Title: Sus scrofa PPP1R14B (Protein phosphatase 1 regulatory subunit 14B)

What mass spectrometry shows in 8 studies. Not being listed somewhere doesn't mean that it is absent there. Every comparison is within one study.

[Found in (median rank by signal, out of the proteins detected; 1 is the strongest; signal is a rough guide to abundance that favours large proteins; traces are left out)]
- muscle satellite cells	#500 of 2700 (1 study)
- IPEC-J2 cells (Sus scrofa with Salmonella enterica)	#980 of 2100 (1 study)
- skeletal muscle	#1100 of 2100 (1 study)
- liver	#2000 of 5600 (1 study)
- longissimus dorsi muscle	#1900 of 5100 (1 study)
- pancreatic ductal organoids	#2700 of 8300 (1 study)
- heart left ventricle	#2200 of 3500 (1 study)
- pancreas	#3500 of 6900 (1 study)

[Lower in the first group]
- longissimus dorsi muscle of large-body Lijiang pigs; 6 months vs 0 months old, large-body Lijiang pigs: 2.1-fold (n=3)
- longissimus dorsi muscle of small-body Lijiang pigs; 6 months vs 0 months old, small-body Lijiang pigs: 1.8-fold (n=3)
- satellite cells isolated from skeletal muscle of 3-day-old pigs and expanded in culture; differentiated vs proliferating, DMD: 1.9-fold (n=4)